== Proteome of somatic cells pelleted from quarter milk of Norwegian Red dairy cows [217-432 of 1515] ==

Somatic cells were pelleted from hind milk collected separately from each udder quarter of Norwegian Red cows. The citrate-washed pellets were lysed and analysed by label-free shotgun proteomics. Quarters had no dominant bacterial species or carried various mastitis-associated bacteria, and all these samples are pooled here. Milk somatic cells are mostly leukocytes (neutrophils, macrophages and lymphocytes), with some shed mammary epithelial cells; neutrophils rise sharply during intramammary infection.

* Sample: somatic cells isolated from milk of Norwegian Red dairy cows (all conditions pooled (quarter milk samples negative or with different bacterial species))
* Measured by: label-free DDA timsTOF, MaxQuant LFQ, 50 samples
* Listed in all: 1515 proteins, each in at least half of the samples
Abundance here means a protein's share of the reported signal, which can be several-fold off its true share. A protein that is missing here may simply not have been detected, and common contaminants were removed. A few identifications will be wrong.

217. Thioredoxin (TXN)  0.056%, detected in 48 of 50
218. Cytochrome b-c1 complex subunit 2, mitochondrial (UQCRC2)  0.056%, detected in 47 of 50
219. Secretory carrier-associated membrane protein (SCAMP2)  0.056%, detected in 48 of 50
220. SH3 domain-binding glutamic acid-rich-like protein 3 (SH3BGRL3)  0.056%, detected in 43 of 50
221. Serine--tRNA ligase, cytoplasmic (SARS1)  0.055%, detected in 46 of 50
222. Core histone macro-H2A (H2AFY)  0.055%, detected in 43 of 50
223. Protein S100 (S100A11)  0.055%, detected in 42 of 50
224. Albumin (ALB)  0.055%
225. Annexin (ANXA5)  0.055%, detected in 48 of 50
226. Actin-related protein 2/3 complex subunit 1B (ARPC1B)  0.054%, detected in 45 of 50
227. Matrix metalloproteinase-9 (MMP9)  0.054%, detected in 48 of 50
228. RAB35 protein (RAB35)  0.053%, detected in 49 of 50
229. Guanine nucleotide-binding protein G(I)/G(S)/G(T) subunit beta-2 (GNB2)  0.053%, detected in 39 of 50
230. Very-long-chain 3-oxoacyl-CoA reductase (HSD17B12)  0.053%, detected in 42 of 50
231. CYFIP-related Rac1 interactor B (CYRIB)  0.052%, detected in 45 of 50
232. Fibrinogen gamma-B chain (FGG)  0.052%, detected in 48 of 50
233. Lymphocyte specific protein 1 (LSP1)  0.052%, detected in 44 of 50
234. Phosphatidylethanolamine-binding protein 1 (PEBP1)  0.052%
235. Peptidyl-prolyl cis-trans isomerase B (PPIB)  0.051%, detected in 49 of 50
236. Calponin-2 (CNN2)  0.051%, detected in 44 of 50
237. Endoplasmin (HSP90B1)  0.051%
238. Syntaxin 3 (STX3)  0.051%, detected in 46 of 50
239. Nucleoside diphosphate kinase B (NME2)  0.051%, detected in 47 of 50
240. Tyrosine-protein kinase (FGR)  0.051%, detected in 49 of 50
241. T-complex protein 1 subunit epsilon (CCT5)  0.05%, detected in 43 of 50
242. Actin-related protein 2/3 complex subunit 2 (ARPC2)  0.05%, detected in 47 of 50
243. Poly(rC)-binding protein 1 (PCBP1)  0.05%, detected in 48 of 50
244. 14-3-3 protein epsilon (YWHAE)  0.05%
245. 14-3-3 protein beta/alpha (YWHAB)  0.05%, detected in 49 of 50
246. protein-tyrosine-phosphatase (PTPRJ)  0.05%, detected in 48 of 50
247. Flotillin-1 (FLOT1)  0.049%
248. Copine 3 (CPNE3)  0.049%, detected in 47 of 50
249. 5'-nucleotidase (NT5E)  0.049%
250. Peroxiredoxin-1 (PRDX1)  0.048%
251. T-complex protein 1 subunit gamma (CCT3)  0.048%, detected in 48 of 50
252. GTP-binding nuclear protein Ran (RAN)  0.048%, detected in 48 of 50
253. Non-histone chromosomal protein HMG-17 (HMGN2)  0.046%, detected in 32 of 50
254. Peroxiredoxin-5, mitochondrial (PRDX5)  0.046%, detected in 45 of 50
255. Calreticulin (CALR)  0.046%, detected in 47 of 50
256. Glia maturation factor gamma (GMFG)  0.046%, detected in 44 of 50
257. 60 kDa heat shock protein, mitochondrial (HSPD1)  0.046%
258. Malate dehydrogenase, mitochondrial (MDH2)  0.045%, detected in 49 of 50
259. Dynein heavy chain, cytosolic (DYNC1H1)  0.045%, detected in 49 of 50
260. Heteroous nuclear ribonucleoprotein H1 (HNRNPH1)  0.045%, detected in 45 of 50
261. Lipopolysaccharide-binding protein (LBP)  0.045%, detected in 41 of 50
262. EH domain-containing protein 1 (EHD1)  0.044%, detected in 48 of 50
263. Actin-related protein 2/3 complex subunit 5 (ARPC5)  0.044%, detected in 40 of 50
264. Transgelin-2 (TAGLN2)  0.043%, detected in 49 of 50
265. Membrane spanning 4-domains A3 (MS4A3)  0.043%, detected in 38 of 50
266. Thy-1 cell surface antigen (THY1)  0.043%, detected in 35 of 50
267. Peroxiredoxin-6 (PRDX6)  0.043%, detected in 49 of 50
268. Ectonucleotide pyrophosphatase/phosphodiesterase family member 3 (ENPP3)  0.042%, detected in 49 of 50
269. Guanine nucleotide-binding protein G(s) subunit alpha isoforms short (GNAS)  0.042%, detected in 48 of 50
270. Acetyl-CoA carboxylase 1 (ACACA)  0.042%
271. NADPH oxidase 2 (CYBB)  0.042%, detected in 43 of 50
272. 14-3-3 protein epsilon (CRK)  0.042%
273. Non-selective voltage-gated ion channel VDAC2 (VDAC2)  0.041%, detected in 47 of 50
274. Adenosylhomocysteinase (AHCY)  0.041%, detected in 48 of 50
275. Prohibitin 1 (PHB1)  0.041%
276. Translocator protein (TSPO)  0.041%, detected in 35 of 50
277. Alkaline phosphatase, tissue-nonspecific isozyme (ALPL)  0.041%
278. Transmembrane emp24 domain-containing protein 9 (TMED9)  0.04%, detected in 43 of 50
279. Heterogeneous nuclear ribonucleoprotein K (HNRNPK)  0.04%, detected in 49 of 50
280. Cytosolic non-specific dipeptidase (CNDP2)  0.04%, detected in 49 of 50
281. Vacuolar protein sorting-associated protein 35 (VPS35)  0.039%, detected in 48 of 50
282. Tyrosine-protein kinase (LYN)  0.039%
283. Plasminogen (PLG)  0.039%, detected in 49 of 50
284. Annexin A4 (ANXA4)  0.038%, detected in 46 of 50
285. Non-selective voltage-gated ion channel VDAC1 (VDAC1)  0.038%, detected in 48 of 50
286. High mobility group protein B1 (HMGB1)  0.038%, detected in 43 of 50
287. Guanine nucleotide-binding protein subunit alpha (GNAQ)  0.037%, detected in 46 of 50
288. Stress-induced-phosphoprotein 1 (STIP1)  0.037%, detected in 48 of 50
289. Delta(14)-sterol reductase LBR (LBR)  0.037%, detected in 47 of 50
290. Apolipoprotein A-I (APOA1)  0.037%, detected in 47 of 50
291. Vasodilator-stimulated phosphoprotein (VASP)  0.037%, detected in 47 of 50
292. Cathepsin D (CTSD)  0.037%, detected in 48 of 50
293. Rab GDP dissociation inhibitor alpha (GDI1)  0.036%, detected in 43 of 50
294. Cathepsin G-like (LOC113879868)  0.036%, detected in 37 of 50
295. Sodium/glucose cotransporter 1 (SGLT1)  0.036%, detected in 42 of 50
296. long-chain-fatty-acid--CoA ligase (ACSL3)  0.036%
297. Myosin IF (MYO1F)  0.036%, detected in 47 of 50
298. Vacuolar protein sorting 13 homolog C (VPS13C)  0.036%, detected in 40 of 50
299. Peptidyl-prolyl cis-trans isomerase FKBP1A (FKBP1A)  0.036%, detected in 46 of 50
300. Sterol-4-alpha-carboxylate 3-dehydrogenase, decarboxylating (NSDHL)  0.036%, detected in 45 of 50
301. PDZ domain-containing protein GIPC2 (GIPC2)  0.035%, detected in 47 of 50
302. Heterogeneous nuclear ribonucleoprotein U (HNRNPU)  0.035%, detected in 44 of 50
303. small monomeric GTPase (RAB5B)  0.035%, detected in 49 of 50
304. Serum amyloid A-3 protein (SAA3)  0.035%, detected in 36 of 50
305. Eukaryotic initiation factor 4A-I (EIF4A1)  0.035%, detected in 49 of 50
306. Metalloproteinase inhibitor 3 (TIMP3)  0.035%, detected in 45 of 50
307. Uncharacterized protein (A0A4W2DBT5)  0.035%, detected in 44 of 50
308. Histone H2A.V (H2AZ2/H2AZ1)  0.035%, detected in 36 of 50
309. 14-3-3 protein gamma (YWHAG)  0.034%, detected in 49 of 50
310. Mitochondrial adenyl nucleotide antiporter SLC25A24 (SLC25A24)  0.034%, detected in 43 of 50
311. Ig-like domain-containing protein (A0A4W2BW23)  0.034%, detected in 46 of 50
312. Tryptophan--tRNA ligase, cytoplasmic (WARS1)  0.034%, detected in 47 of 50
313. Huntingtin interacting protein 1 related (HIP1R)  0.034%, detected in 41 of 50
314. Tyrosine-protein phosphatase non-receptor type (PTPN6)  0.034%, detected in 47 of 50
315. Ras-related protein Rab-8A (RAB8A)  0.034%, detected in 49 of 50
316. Heparan sulfate proteoglycan 2 (HSPG2)  0.033%, detected in 46 of 50
317. Ig-like domain-containing protein (A0A4W2BWN2)  0.033%, detected in 40 of 50
318. Osteoclast-stimulating factor 1 (OSTF1)  0.033%, detected in 39 of 50
319. Sorcin (SRI)  0.033%, detected in 39 of 50
320. Syndecan binding protein (Syntenin) (SDCBP)  0.033%
321. EH domain containing 4 (EHD4)  0.032%, detected in 45 of 50
322. Histone H1.1 (H1-1)  0.032%, detected in 39 of 50
323. Stress-70 protein, mitochondrial (HSPA9)  0.032%
324. Ras-related protein Rab-21 (RAB21)  0.032%, detected in 48 of 50
325. Heterogeneous nuclear ribonucleoprotein F (HNRNPF)  0.032%, detected in 42 of 50
326. Dolichyl-diphosphooligosaccharide--protein glycosyltransferase subunit 1 (RPN1)  0.032%, detected in 47 of 50
327. Hematopoietic cell-specific Lyn substrate 1 (HCLS1)  0.031%, detected in 44 of 50
328. 14-3-3 protein theta (YWHAQ)  0.031%, detected in 48 of 50
329. Heterogeneous nuclear ribonucleoprotein D (HNRNPD)  0.031%, detected in 41 of 50
330. Dihydrolipoyllysine-residue succinyltransferase component of 2-oxoglutarate dehydrogenase complex, mitochondrial (DLST)  0.031%, detected in 41 of 50
331. G protein subunit alpha 13 (GNA13)  0.031%, detected in 45 of 50
332. Staphylococcal nuclease domain-containing protein 1 (SND1)  0.03%, detected in 48 of 50
333. Dynactin subunit 1 (DCTN1)  0.03%, detected in 49 of 50
334. Electron transfer flavoprotein subunit alpha (ETFA)  0.03%, detected in 47 of 50
335. Adipocyte plasma membrane-associated protein (APMAP)  0.03%
336. 14 kDa phosphohistidine phosphatase (PHPT1)  0.03%, detected in 42 of 50
337. Thymopoietin (TMPO)  0.029%, detected in 46 of 50
338. Synaptobrevin homolog YKT6 (YKT6)  0.029%, detected in 49 of 50
339. Stearoyl-CoA desaturase (SCD)  0.029%, detected in 42 of 50
340. Calpain small subunit 1 (CAPNS1)  0.029%, detected in 43 of 50
341. Bifunctional purine biosynthesis protein ATIC (ATIC)  0.029%, detected in 49 of 50
342. Signal peptidase complex subunit 3 (SPCS3)  0.029%, detected in 46 of 50
343. Sulfotransferase 1A1 (SULT1A1)  0.029%, detected in 45 of 50
344. Diaphanous related formin 1 (DIAPH1)  0.029%, detected in 46 of 50
345. Synaptophysin like 1 (SYPL1)  0.029%, detected in 38 of 50
346. MICOS complex subunit MIC60 (IMMT)  0.029%, detected in 43 of 50
347. Bcl-2-like protein 15 (BCL2L15)  0.028%, detected in 36 of 50
348. Ig-like domain-containing protein (A0A4W2BTN1)  0.028%, detected in 37 of 50
349. Heterogeneous nuclear ribonucleoprotein M (HNRNPM)  0.028%, detected in 48 of 50
350. Splicing factor 3B subunit 3 (SF3B3)  0.028%, detected in 42 of 50
351. ATP-citrate synthase (ACLY)  0.028%, detected in 43 of 50
352. Serpin B4-like (LOC113882932)  0.028%, detected in 30 of 50
353. Na(+)/H(+) exchange regulatory cofactor NHE-RF1 (NHERF1)  0.027%, detected in 45 of 50
354. ADP-ribosylation factor-like protein 15 (ARL15)  0.027%, detected in 39 of 50
355. Reticulon (RTN4)  0.027%, detected in 39 of 50
356. CD81 antigen (CD81)  0.027%, detected in 39 of 50
357. Myosin heavy chain 14 (MYH14)  0.027%, detected in 43 of 50
358. Neutrophil cytosol factor 1 (NCF1)  0.027%, detected in 44 of 50
359. Mucin-15 (MUC15)  0.027%, detected in 41 of 50
360. Secretoglobin family 1D member (SCGB1D)  0.027%, detected in 32 of 50
361. Ribonuclease 4 (RNASE4)  0.027%, detected in 31 of 50
362. Saccharopine dehydrogenase-like oxidoreductase (SCCPDH)  0.027%, detected in 44 of 50
363. Ig-like domain-containing protein (F1MH40)  0.026%, detected in 43 of 50
364. Heme-binding protein 1 (HEBP1)  0.026%, detected in 47 of 50
365. Small ribosomal subunit protein uS3 (RPS3)  0.026%, detected in 48 of 50
366. protein-tyrosine-phosphatase (PTPRC)  0.026%, detected in 41 of 50
367. Propionate--CoA ligase (ACSS2)  0.026%, detected in 45 of 50
368. Glycerol-3-phosphate dehydrogenase, mitochondrial (GPD2)  0.026%, detected in 44 of 50
369. Jacalin-type lectin domain-containing protein (ZG16B)  0.026%, detected in 43 of 50
370. Intercellular adhesion molecule 3 (ICAM3)  0.026%, detected in 37 of 50
371. Vesicle-associated membrane protein 8 (VAMP8)  0.026%, detected in 45 of 50
372. Large ribosomal subunit protein eL18 (RPL18)  0.026%, detected in 39 of 50
373. Annexin A7 (ANXA7)  0.026%, detected in 49 of 50
374. Heterogeneous nuclear ribonucleoprotein A1 (HNRNPA1)  0.026%, detected in 44 of 50
375. Protein NDRG1 (NDRG1)  0.026%, detected in 43 of 50
376. Fructose-bisphosphate aldolase (ALDOC)  0.025%, detected in 48 of 50
377. Heterochromatin protein 1-binding protein 3 (HP1BP3)  0.025%, detected in 47 of 50
378. Alpha-centractin (ACTR1A)  0.025%, detected in 46 of 50
379. Ubiquitin-like modifier-activating enzyme 1 (UBA1)  0.025%, detected in 48 of 50
380. ATP synthase F(1) complex subunit gamma, mitochondrial (ATP5F1C)  0.025%, detected in 49 of 50
381. Kinesin-like protein (KIF5B)  0.025%, detected in 44 of 50
382. G protein-coupled receptor class C group 5 member B (GPRC5B)  0.025%, detected in 44 of 50
383. Dolichyl-diphosphooligosaccharide--protein glycosyltransferase subunit 2 (RPN2)  0.025%, detected in 46 of 50
384. Transmembrane emp24 domain-containing protein 10 (TMED10)  0.025%, detected in 44 of 50
385. Guanine nucleotide-binding protein G(I)/G(S)/G(O) subunit gamma-12 (GNG12)  0.025%, detected in 39 of 50
386. Large ribosomal subunit protein eL6 (RPL6)  0.025%, detected in 45 of 50
387. Phosphoglucomutase-1 (PGM1)  0.024%, detected in 47 of 50
388. TWF2 protein (TWF2)  0.024%, detected in 39 of 50
389. Mitochondrial peptide methionine sulfoxide reductase (MSRA)  0.024%, detected in 42 of 50
390. Polypyrimidine tract-binding protein 1 (PTBP1)  0.024%
391. 26S proteasome regulatory subunit 8 (PSMC5)  0.024%, detected in 48 of 50
392. Heteroous nuclear ribonucleoprotein A3 (HNRNPA3)  0.024%, detected in 43 of 50
393. Glutathione S-transferase P (GSTP1)  0.024%, detected in 43 of 50
394. FLII actin remodeling protein (FLII)  0.024%, detected in 41 of 50
395. Parkinson disease protein 7 homolog (PARK7)  0.024%, detected in 44 of 50
396. KRAS proto-onco, GTPase (KRAS)  0.024%, detected in 44 of 50
397. Vinculin (VCL)  0.024%
398. Ras-related protein Rab-14 (RAB14)  0.024%, detected in 47 of 50
399. Lamin B2 (LMNB2)  0.024%, detected in 46 of 50
400. Protein XRP2 (RP2)  0.024%, detected in 43 of 50
401. Fatty acid-binding protein 5 (FABP5)  0.024%, detected in 43 of 50
402. Formin like 1 (FMNL1)  0.024%, detected in 48 of 50
403. ATP synthase peripheral stalk subunit OSCP, mitochondrial (ATP5PO)  0.023%, detected in 42 of 50
404. Ras-related protein Ral-B (RALB)  0.023%, detected in 48 of 50
405. Dynamin-2 (DNM2)  0.023%, detected in 47 of 50
406. Tropomyosin alpha-4 chain (TPM4)  0.023%, detected in 46 of 50
407. Glycerol-3-phosphate acyltransferase 1, mitochondrial (GPAM)  0.023%, detected in 46 of 50
408. Seipin (BSCL2)  0.023%, detected in 41 of 50
409. Guanine nucleotide-binding protein subunit alpha-11 (GNA11)  0.023%, detected in 43 of 50
410. Putative protein-lysine deacylase ABHD14B (ABHD14B)  0.023%, detected in 46 of 50
411. Amyloid beta A4 precursor protein-binding family B member 1-interacting protein (APBB1IP)  0.023%, detected in 41 of 50
412. Ras-related protein Rab-5A (RAB5A)  0.023%, detected in 45 of 50
413. Cytochrome c oxidase subunit 2 (MT-CO2)  0.022%, detected in 40 of 50
414. Cystatin-C (CST3)  0.022%, detected in 39 of 50
415. Rho-associated protein kinase (ROCK1)  0.022%, detected in 41 of 50
416. Zyxin (A0A4W2D3A7)  0.022%, detected in 40 of 50
417. Actin-related protein 2/3 complex subunit 3 (ARPC3)  0.022%, detected in 39 of 50
418. Cysteine-rich and transmembrane domain-containing protein 1 (CYSTM1)  0.022%, detected in 37 of 50
419. Prohibitin-2 (PHB2)  0.022%, detected in 47 of 50
420. Protein transport protein Sec31A (SEC31A)  0.022%, detected in 39 of 50
421. Protein transport protein Sec61 subunit beta (SEC61B)  0.021%, detected in 43 of 50
422. Pleckstrin homology domain-containing family A member 2 (PLEKHA2)  0.021%, detected in 29 of 50
423. Sulfide quinone oxidoreductase (SQOR)  0.021%, detected in 44 of 50
424. Fibrinogen beta chain (FGB)  0.021%
425. Arachidonate 5-lipoxygenase-activating protein (ALOX5AP)  0.021%, detected in 33 of 50
426. Transglutaminase-like domain-containing protein (F13A1)  0.021%, detected in 43 of 50
427. Ras-related protein Rab-27A (RAB27A)  0.021%, detected in 43 of 50
428. IQ motif containing GTPase activating protein 2 (IQGAP2)  0.021%, detected in 43 of 50
429. Cytochrome b5 type B (CYB5B)  0.021%, detected in 43 of 50
430. RAS related (RRAS)  0.021%, detected in 41 of 50
431. Transmembrane protein 263 (TMEM263)  0.021%, detected in 42 of 50
432. Dolichyl-diphosphooligosaccharide--protein glycosyltransferase 48 kDa subunit (DDOST)  0.021%, detected in 43 of 50